== eIF5-mimic protein 1 (BZW2) in Macaca fascicularis [Q4R6R4] ==

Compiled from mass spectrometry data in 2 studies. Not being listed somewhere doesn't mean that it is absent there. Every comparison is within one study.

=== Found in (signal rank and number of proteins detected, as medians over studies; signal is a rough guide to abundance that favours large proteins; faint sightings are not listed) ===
  spinal cord | rank 3100 of 5200 (1 study)
  liver | rank 3000 of 4300 (1 study)
  cerebral cortex | rank 3600 of 5300 (1 study)